== speH S-adenosylmethionine decarboxylase proenzyme, Pseudomonas aeruginosa ==

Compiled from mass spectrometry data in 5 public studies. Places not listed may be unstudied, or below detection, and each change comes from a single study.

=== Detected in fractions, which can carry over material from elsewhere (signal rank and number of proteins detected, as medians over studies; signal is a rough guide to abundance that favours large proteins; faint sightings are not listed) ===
  cultured cells, soluble fraction	#440 of 2200 (1 study)

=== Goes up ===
  chlorhexidine-adapted strain vs parent strain — 24 h biofilms of Pseudomonas aeruginosa clinical isolate (parent strain) — 69x (n=3)
  oxaborole-resistant mutant 5 vs wild type — Pseudomonas aeruginosa cultured in LB medium to early stationary phase — 2.4x (n=4)
  oxaborole-resistant mutant 7 vs wild type — Pseudomonas aeruginosa cultured in LB medium to early stationary phase — 2.3x (n=4)
  oxaborole-resistant mutant 11 vs wild type — Pseudomonas aeruginosa cultured in LB medium to early stationary phase — 2.4x (n=4)
  nutrient-replete growth vs 48 h nitrogen starvation — Pseudomonas aeruginosa UCBPP-PA14 cells in MOPS minimal medium — 4.2x (n=4)

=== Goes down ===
  3 h vs 1 h of growth — Pseudomonas aeruginosa PA14 liquid cultures — 1.6x (n=4)
  6 h vs 1 h of growth — Pseudomonas aeruginosa PA14 liquid cultures — 6.1x (n=4)
  10 h vs 1 h of growth — Pseudomonas aeruginosa PA14 liquid cultures — 8.9x (n=4)